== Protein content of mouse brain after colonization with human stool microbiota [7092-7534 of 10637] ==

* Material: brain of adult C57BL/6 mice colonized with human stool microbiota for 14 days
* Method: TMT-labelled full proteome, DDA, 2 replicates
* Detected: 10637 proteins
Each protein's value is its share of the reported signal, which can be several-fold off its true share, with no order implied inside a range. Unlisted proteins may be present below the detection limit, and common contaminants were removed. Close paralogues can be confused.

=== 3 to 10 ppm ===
* Abca13
* Abcd4
* Adap2
* Adck2
* Adgra1
* Adra2b
* Afap1l1
* Agbl4
* Ahr
* Aif1
* Akr1b7
* Akr1c18
* Alg10b
* Als2cl
* Amn
* Amz2
* Ankrd13c
* Ankzf1
* Antkmt
* Ap1s2
* Ap4b1
* Ap4m1
* Ap5b1
* Aph1a
* Apoa5
* Appbp2
* Arb2a
* Arhgap20
* Arhgap33
* Arid4b
* Arl6ip4
* Arl6ip6
* Atf7ip
* Atn1
* Atp13a3
* Atp4a
* Atr
* Azgp1
* B9d1
* Bag4
* Bax
* Bcl10
* Bcl11a
* Bfar
* Birc2
* Blnk
* Bms1
* Bnip3l
* Brd1
* Brf1
* C1d
* C1ra
* C8g
* Ca10
* Cacfd1
* Cachd1
* Calcrl
* Camta2
* Ccdc137
* Ccdc86
* Ccnk
* Cd1d1
* Cdc42ep2
* Cdh19
* Cdh4
* Cdh7
* Cdk4
* Cdk6
* Celf3
* Cep250
* Cers6
* Cetn3
* Chac2
* Chchd10
* Chchd7
* Chd1
* Chd6
* Chmp6
* Chrm3
* Clasrp
* Clmp
* Clptm1l
* Cmss1
* Col2a1
* Col4a1
* Cpa2
* Cptp
* Crtc2
* Crtc3
* Cry2
* Csnk1g1
* Ctdnep1
* Cwc25
* Cyb5d2
* Cyb5r4
* Cyba
* Cyp2j11
* Cyp2j6
* D3Ertd751e
* Dbr1
* Dctpp1
* Dda1
* Ddn
* Ddx52
* Ddx55
* Dhx35
* Dipk1b
* Disp2
* Dnaaf9
* Dpcd
* Dph1
* Drd1
* Dus1l
* Dusp10
* Eaf1
* Efnb2
* Eif1ad
* Emc4
* Emcn
* Engase
* Enpp4
* Enpp5
* Epha5
* Erbb2
* Exosc7
* Exph5
* Extl3
* F13b
* Fam135a
* Fam193a
* Fam219b
* Fbxl17
* Fbxo9
* Fcgr2
* Fem1aa
* Fermt1
* Fgd5
* Fgf13
* Fgfr3
* Fitm2
* Fkbp10
* Flcn
* Flt1
* Flywch1
* Fmod
* Foxg1
* Foxj3
* Fuca1
* Gabra5
* Galnt14
* Galnt3
* Galnt4
* Gfra1
* Gle1
* Gpr108
* Gpr165
* Gpr37
* Grin3a
* Gsg1l
* Gtf2a1
* Gtpbp6
* Hdac10
* Hebp2
* Herpud1
* Hikeshi
* Hmbox1
* Hopx
* Hsd17b6
* Hsd3b4
* Ica1l
* Ids
* Ift43
* Ift80
* Igfals
* Ikzf5
* Immp2l
* Irak2
* Irak4
* Itga9
* Jmjd6
* Josd2
* Kbtbd7
* Kcna3
* Kcnj15
* Kcnt2
* Kctd12b
* Khnyn
* Kif13a
* Kirrel1
* Kmt2a
* Kmt2c
* Knop1
* Lancl3
* Lrch3
* Lrch4
* Lrrc14
* Lrrc4
* Lrrtm3
* Lrtm2
* Lyrm2
* Map3k13
* Marf1
* Mcm5
* Mcrs1
* Mdc1
* Mdk
* Med14
* Med15
* Med9
* Mef2a
* Mettl14
* Mettl15
* Mettl17
* Mettl7a2
* Mfap3l
* Micall2
* Mideas
* Mif4gd
* Minpp1
* Misp
* Mllt1
* Mlx
* Mnat1
* Morc3
* Mospd1
* Mrfap1
* Mrps18b
* Mrps21
* Mterf4
* Mtfmt
* Mup4
* Myl1
* Myo16
* Myt1l
* N4bp2
* N4bp3
* Naalad2
* Nbr1
* Ncoa3
* Ndufa11
* Neb
* Nfyc
* Nlgn1
* Nol7
* Nop9
* Notch2
* Npr3
* Nprl2
* Nr2f6
* Nrn1
* Nsd1
* Ntng2
* Nudt4
* Otub2
* P01631 (Ig kappa chain V-II region 26-10)
* P03987 (Ig gamma-3 chain C region)
* P2rx7
* Pan2
* Paqr9
* Pde7b
* Pex10
* Pex13
* Phaf1
* Phf6
* Phf8
* Phlda1
* Pigb
* Pigg
* Pigo
* Pigu
* Pik3cd
* Pip4p1
* Pkp3
* Pla2g12b
* Plbd1
* Pld4
* Plek
* Plekhb2
* Poc5
* Pofut1
* Pold2
* Polr1a
* Polr1c
* Polr3c
* Polr3f
* Ppan
* Ppcdc
* Ppp1r17
* Ppp2r2b
* Prcp
* Proc
* Prom2
* Pros1
* Prx
* Psmg3
* Pstpip2
* Ptgr1
* Pwp2
* Pyroxd1
* Q8BGC1 (UPF0489 protein C5orf22 homolog)
* Q8C5K5 (Uncharacterized protein CXorf38 homolog)
* Q8R092 (Protein C1orf43 homolog)
* Q8R3Y5 (Uncharacterized protein C19orf47 homolog)
* Qtrt1
* R3hcc1l
* R3hdm1
* Radil
* Ralgps1
* Rasa4
* Rbks
* Rbm7
* Rbpms2
* Rc3h2
* Rcbtb2
* Rell1
* Rex1bd
* Rfc4
* Rfx5
* Rgl1
* Rgs19
* Rhbdd2
* Riok1
* Rit1
* Rnf10
* Rnf139
* Rpl7l1
* Rpp40
* Rpusd1
* Rpusd3
* Rrp7a
* Rspry1
* Rusc2
* Rwdd2a
* Ryr3
* S100a4
* Sap30bp
* Sap30l
* Scn3b
* Scn9a
* Scrg1
* Sdc2
* Sdhaf4
* Sec61a2
* Sel1l3
* Selenbp1
* Selenop
* Sema4f
* Sema5a
* Sema6d
* Sephs1
* Serinc5
* Serpina10
* Sez6
* Sgf29
* Sidt2
* Slc17a5
* Slc25a17
* Slc25a40
* Slc2a5
* Slc35f3
* Slc39a14
* Slfn5
* Slu7
* Smad5
* Smim24
* Smim26
* Smim8
* Smn1
* Snrpe
* Snx33
* Srebf2
* Srfbp1
* Srsf9
* Ssr3
* Ssx2ip
* St3gal5
* Stac2
* Stard3nl
* Steap2
* Stmn4
* Sult5a1
* Supt4h1a
* Taf1
* Tank
* Tax1bp3
* Tbc1d20
* Tbc1d8
* Tek
* Tfcp2
* Tfe3
* Tm7sf2
* Tmeff1
* Tmem141
* Tmem168
* Tmem169
* Tmem179
* Tmem192
* Tmem209
* Tmem229a
* Tmem260
* Tmem63a
* Tmem70
* Tmem87b
* Tmub1
* Tpst1
* Tra2a
* Traf6
* Trak2
* Trim36
* Trim47
* Trit1
* Trpm7
* Trps1
* Tsen34
* Ttf2
* Ttll7
* Tubgcp5
* Tusc2
* Txndc11
* Ube2d1
* Ubl5
* Upp1
* Usp12
* Usp2
* Usp30
* Usp38
* Usp40
* Utp11
* Vav1
* Wdr70
* Wdr73
* Wdr75
* Wdr83
* Xrcc4
* Yod1
* Yrdc
* Zbtb11
* Zbtb14
* Zc3h6
* Zfp62
* Zfx
* Zkscan1
* Zscan26